# Homo sapiens TBC1D2 (TBC1 domain family member 2A) [Q9BYX2] (entries 1 to 190 of 380)

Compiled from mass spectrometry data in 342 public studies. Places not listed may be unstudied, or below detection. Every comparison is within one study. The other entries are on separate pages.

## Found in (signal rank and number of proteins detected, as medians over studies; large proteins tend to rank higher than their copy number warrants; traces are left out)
cultured breast cell line: no. 550 of 6900 (1 study)
1321N1 cells: no. 720 of 11000 (1 study)
LM2 cells: no. 690 of 7400 (1 study)
kidney tubular epithelial cells: no. 830 of 9200 (1 study)
HaCaT cells (Homo sapiens with Human alphaherpesvirus 1): no. 770 of 5800 (1 study)
fibroblasts (Homo sapiens with Murine respirovirus): no. 1100 of 7300 (1 study)
A-498 cells: no. 980 of 5300 (2 studies, 920 to 1000)
foreskin fibroblasts: no. 1200 of 7200 (1 study)
low-grade serous ovarian cancer cells: no. 820 of 3400 (1 study)
BxPC-3 cells: no. 870 of 3400 (2 studies)
SW1990 cells: no. 1300 of 7000 (1 study)
SCC61 cells: no. 880 of 3300 (1 study)
bronchial epithelial cells (Homo sapiens with Severe acute respiratory syndrome-related coronavirus): no. 1200 of 5400 (1 study)
QH cells: no. 960 of 3500 (1 study)
HaCaT cells: no. 1100 of 4900 (6 studies, 520 to 3100)
bronchoalveolar lavage fluid: no. 1100 of 4600 (1 study)
THP-1 macrophages (Homo sapiens with Vaccinia virus): no. 1400 of 7200 (1 study)
bronchial epithelial cells (Homo sapiens with Severe acute respiratory syndrome coronavirus 2): no. 1200 of 5400 (1 study)
Panc 10.05 cells: no. 1200 of 5500 (1 study)
monocyte-derived macrophages: no. 1200 of 5000 (6 studies, 770 to 3100)
pancreatic stroma: no. 1300 of 5300 (1 study)
MRC-5 cells: no. 1300 of 5900 (1 study)
hTERT RPE-1 cells: no. 1500 of 7100 (3 studies, 670 to 2300)
limbal epithelial stem cells: no. 1100 of 4100 (1 study)
skeletal muscle myotubes: no. 1100 of 3600 (1 study)
OE33 cells: no. 1100 of 3700 (1 study)
lung microvascular endothelial cells: no. 1200 of 4600 (1 study)
cholangiocytes: no. 1600 of 7500 (1 study)
MRC-5 cells (Homo sapiens with Simian adenovirus Y25 with Severe acute respiratory syndrome coronavirus 2): no. 1400 of 5900 (1 study)
mesangial cells: no. 1500 of 6800 (1 study)
WI-38 cells: no. 920 of 2500 (1 study)
bronchial epithelial cells: no. 1100 of 3600 (2 studies, 1100 to 1200)
ARPE-19 cells: no. 1500 of 6600 (2 studies, 1100 to 2000)
renal proximal tubular epithelial cells: no. 1700 of 7500 (1 study)
HPAC cells: no. 1600 of 6100 (1 study)
osteoblasts: no. 1700 of 7100 (1 study)
renal proximal tubular epithelial cells (Homo sapiens with BK polyomavirus): no. 1800 of 7500 (1 study)
SQ20B cells: no. 1200 of 3200 (1 study)
umbilical vein endothelial cells: no. 1300 of 4100 (2 studies, 920 to 1700)
BT-549 cells: no. 1800 of 7000 (3 studies, 1700 to 2700)
SKOV3-IP1 cells: no. 1700 of 6300 (1 study)
urothelial cells: no. 1900 of 7500 (1 study)
bone marrow mesenchymal stromal cells: no. 1700 of 5800 (1 study)
A549-hACE2 cells: no. 1800 of 6700 (1 study)
urothelial cells (Homo sapiens with BK polyomavirus): no. 2000 of 7500 (1 study)
dermal lymphatic endothelial cells: no. 1600 of 4600 (1 study)
tumor pericytes: no. 1700 of 5600 (1 study)
SNU-C5 cells (Homo sapiens with Escherichia coli): no. 2200 of 9100 (1 study)
EA.hy926 cells: no. 2100 of 7900 (2 studies, 1700 to 2500)
HFFF-TERT fibroblasts: no. 2000 of 6900 (2 studies, 1900 to 2000)
A549-hACE2 cells (Homo sapiens with Severe acute respiratory syndrome coronavirus 2): no. 2000 of 6700 (1 study)
NCI-H1568 cells: no. 2000 of 7200 (1 study)
HFFF-TERT fibroblasts (Homo sapiens with Vaccinia virus): no. 2000 of 6900 (2 studies)
HFFF-TERT fibroblasts (Homo sapiens with human cytomegalovirus): no. 1900 of 5800 (1 study)
T24 cells: no. 2200 of 7700 (2 studies, 600 to 3700)
A431/CCKBR cells: no. 1500 of 3500 (1 study)
1BR3-hTERT cells: no. 2100 of 7400 (1 study)
AC16 cells (Homo sapiens with Severe acute respiratory syndrome coronavirus 2): no. 1600 of 4400 (1 study)
monocytes: no. 1500 of 3900 (1 study)
NCH82 cells: no. 1300 of 2600 (1 study)
MFM223 and MDA-MB-231 cells: no. 2200 of 6900 (1 study)
RCC4 cells: no. 2100 of 6300 (1 study)
synovial fibroblasts: no. 2000 of 6000 (1 study)
RPE1 cells: no. 1800 of 4600 (3 studies, 970 to 2900)
SNU-C5 cells: no. 2400 of 8000 (1 study)
H292 cells: no. 1100 of 1700 (1 study)
NCI-H292 cells: no. 1200 of 2000 (1 study)
HFFF-TERT fibroblasts (Homo sapiens with Human betaherpesvirus 5): no. 2300 of 7000 (2 studies, 1800 to 2700)
myoblasts (Homo sapiens with Zika virus): no. 1600 of 3300 (1 study)
SK-OV-3 cells: no. 1800 of 4400 (4 studies, 1200 to 3000)
cancer cell lines: no. 2200 of 6600 (1 study)
organotypic epidermis: no. 2300 of 6700 (1 study)
HT-1080 cells: no. 2500 of 8200 (3 studies, 1700 to 3600)
MDA-MB-231 cells: no. 2100 of 5600 (24 studies, middle half 1600 to 2800)
proximal tubular epithelial cells: no. 2200 of 6400 (1 study)
microglia: no. 2400 of 7200 (1 study)
EGI-1 cells: no. 2100 of 5800 (1 study)
LS180 cells: no. 3000 of 11000 (1 study)
pleura: no. 2200 of 5500 (1 study)
RPTEC/TERT1 cells: no. 1700 of 3300 (2 studies, 1600 to 1700)
BT-20 cells: no. 2600 of 8100 (1 study)
GAMG cells: no. 2400 of 6600 (1 study)
A1847 cells: no. 2000 of 4400 (1 study)
skin organoid epidermis: no. 2500 of 7100 (1 study)
HFFF2 cells: no. 2500 of 6700 (1 study)
circulating osteoprogenitor cells: no. 1600 of 2900 (1 study)
ACHN cells: no. 1800 of 3400 (1 study)
JSQ-3 cells: no. 1700 of 3300 (1 study)
THP-1 macrophages: no. 2400 of 6000 (2 studies, 1300 to 3400)
intermediate monocytes: no. 2000 of 4100 (1 study)
N/TERT keratinocytes: no. 2100 of 4700 (1 study)
macrophages: no. 1900 of 3600 (2 studies, 1400 to 2300)
mature monocyte-derived dendritic cells: no. 1900 of 3800 (1 study)
JHOC-5 cells: no. 2600 of 6900 (2 studies, 2000 to 3200)
MCF10A cells: no. 2700 of 7200 (5 studies, 1200 to 3300)
luminal progenitor cells: no. 2400 of 5800 (1 study)
myoblasts: no. 1800 of 3400 (1 study)
fibroblasts (Homo sapiens with human cytomegalovirus): no. 2600 of 6600 (1 study)
pancreatic stellate cells: no. 2100 of 4200 (1 study)
Hs 766T cells: no. 1700 of 2700 (1 study)
sonicate fluid: no. 1700 of 2700 (1 study)
synovial membrane: no. 2700 of 7000 (1 study)
LS1034 cells: no. 2900 of 7900 (1 study)
OECM-1 cells: no. 2600 of 6700 (1 study)
urinary bladder: no. 2200 of 4600 (1 study)
retinal pigment epithelium: no. 2700 of 7100 (1 study)
triple-negative breast cancer cells: no. 1600 of 2300 (1 study)
lung tumor: no. 2500 of 5900 (2 studies, 2200 to 2900)
cancer-associated fibroblasts: no. 2700 of 6700 (2 studies, 1100 to 4300)
HUVEC-CS cells: no. 2500 of 5900 (1 study)
MDA-MB-231-LM2 cells: no. 2500 of 5600 (1 study)
blood neutrophils: no. 2200 of 4300 (5 studies, 1800 to 2900)
LM3 cells: no. 2400 of 5300 (1 study)
OVCAR-8 cells: no. 2700 of 6300 (2 studies, 1700 to 3600)
Caki-2 cells: no. 1900 of 3300 (1 study)
keratinocytes: no. 2200 of 4200 (5 studies, 1200 to 2600)
bone marrow mesenchymal stem cells: no. 2500 of 5500 (2 studies, 2400 to 2600)
monocyte-derived mature dendritic cells: no. 2100 of 3900 (1 study)
Hs 578T cells: no. 2500 of 5500 (1 study)
MCF7 and T47D cells: no. 3000 of 7400 (1 study)
tear fluid: no. 2000 of 3200 (2 studies, 1900 to 2100)
placenta barrier model: no. 2900 of 7000 (1 study)
SK-HEP-1 cells: no. 2100 of 3600 (1 study)
MDA-MB-468 cells: no. 2900 of 6700 (3 studies, 2400 to 3500)
U-87 MG cells: no. 3200 of 7900 (2 studies, 3000 to 3300)
mature monocyte-derived dendritic cells (Homo sapiens with human herpesvirus 2): no. 2200 of 3800 (1 study)
pericytes: no. 2900 of 6500 (1 study)
A549 cells (Homo sapiens with Influenza A virus): no. 3400 of 8600 (3 studies, 3200 to 5200)
monocyte-derived mature dendritic cells (Homo sapiens with Human alphaherpesvirus 2): no. 2300 of 3900 (1 study)
mesenchymal stem cells: no. 3000 of 6900 (2 studies, 2400 to 3600)
esophagus: no. 2500 of 4700 (2 studies, 2100 to 3000)
bone marrow mesenchymal progenitor cells: no. 2200 of 3500 (1 study)
monocyte-derived mature dendritic cells (Homo sapiens with Human alphaherpesvirus 1): no. 2300 of 3900 (1 study)
HBEC3-KT cells: no. 2500 of 4600 (1 study)
pancreatic tumor: no. 3300 of 8200 (2 studies, 2600 to 4100)
patient-derived tumoroids: no. 3000 of 6600 (1 study)
oral squamous cell carcinoma: no. 2500 of 4600 (1 study)
HFF-1 cells (Homo sapiens with Monkeypox virus): no. 2000 of 3000 (1 study)
A431 cells: no. 3300 of 7900 (3 studies, 2800 to 3900)
SW480 cells: no. 3200 of 7500 (4 studies, 1400 to 4500)
dental pulp stem cells: no. 2500 of 4400 (1 study)
peripheral blood mononuclear cells: no. 3000 of 6300 (3 studies, 2800 to 3400)
OKF6/TERT1 cells: no. 2400 of 4100 (1 study)
CD34+ hematopoietic stem/progenitor cells: no. 3200 of 7000 (1 study)
pericytes (Homo sapiens with Severe acute respiratory syndrome coronavirus 2): no. 3100 of 6500 (1 study)
craniopharyngioma: no. 2300 of 3600 (1 study)
bone marrow stromal stem cells: no. 2300 of 3700 (1 study)
A549 cells (Homo sapiens with Influenza B virus): no. 2800 of 5300 (1 study)
pericytes (Homo sapiens with Human immunodeficiency virus 1 with Severe acute respiratory syndrome coronavirus 2): no. 3100 of 6500 (1 study)
AsPC-1 cells: no. 2800 of 5300 (2 studies, 2600 to 3100)
fibroblasts: no. 3200 of 6800 (3 studies, 1100 to 4700)
low-grade serous ovarian carcinoma cell lines: no. 2900 of 5500 (1 study)
MIA PaCa-2 cells: no. 3200 of 6400 (6 studies, 800 to 5000)
22Rv1 cells: no. 2800 of 5100 (1 study)
A549-ACE2 cells (Homo sapiens with Severe acute respiratory syndrome-related coronavirus): no. 2800 of 4800 (1 study)
HEK293T cells: no. 3800 of 9100 (2 studies, 1500 to 6100)
U937 cells: no. 2900 of 5400 (2 studies, 2700 to 3100)
HCC1937 cells: no. 2600 of 4100 (1 study)
pancreatic cancer cell lines: no. 2400 of 3500 (1 study)
skin-derived mast cells: no. 2600 of 4100 (1 study)
CHME3 cells: no. 2500 of 3800 (1 study)
SCC13 cells: no. 2700 of 4400 (1 study)
LX-2 cells: no. 3500 of 7300 (2 studies, 3400 to 3600)
epidermis of skin equivalent: no. 2500 of 3700 (1 study)
A549-ACE2 cells (Homo sapiens with Severe acute respiratory syndrome coronavirus 2): no. 2800 of 4800 (1 study)
A549 cells: no. 3600 of 7400 (9 studies, middle half 3000 to 4500)
transplanted colon organoids: no. 3400 of 6700 (1 study)
exocrine pancreas parenchyma: no. 3200 of 5900 (1 study)
colorectal tumor: no. 3700 of 8000 (2 studies, 1400 to 6000)
HLE-B3 cells: no. 2800 of 4600 (1 study)
A549-ACE2 cells: no. 2700 of 4300 (1 study)
AC16 cells: no. 3400 of 6500 (2 studies, 2700 to 4100)
COR-L24 cells: no. 3900 of 8500 (1 study)
SNU-387 cells: no. 3400 of 6300 (2 studies, 2100 to 4600)
Caco-2 cells (Homo sapiens with Severe acute respiratory syndrome coronavirus 2): no. 3100 of 5200 (1 study)
lung: no. 3100 of 5300 (6 studies, 1200 to 4000)
SCaBER cells: no. 3100 of 5400 (1 study)
HFFF2 cells (Homo sapiens with Human betaherpesvirus 5): no. 3500 of 6800 (1 study)
colon goblet cells: no. 3500 of 6800 (1 study)
skin fibroblasts: no. 3500 of 6500 (2 studies, 2100 to 4900)
SUM159PT cells: no. 3400 of 6000 (4 studies, 3100 to 5000)
HUVEC: no. 3900 of 7900 (2 studies, 3800 to 4000)
DLD-1 cells: no. 4100 of 8900 (3 studies, 3400 to 5300)
iPSC-derived macrophages: no. 3500 of 6400 (2 studies, 2100 to 4900)
IMR-90 cells: no. 3800 of 7500 (1 study)
U2OS cells: no. 3900 of 7700 (6 studies, 3600 to 5500)
soleus muscle: no. 3400 of 5800 (1 study)
colorectal cancer organoids: no. 3600 of 6300 (2 studies, 2900 to 4200)
liver metastasis: no. 3800 of 7000 (1 study)
tumor-associated macrophages: no. 3100 of 4700 (2 studies, 1600 to 4600)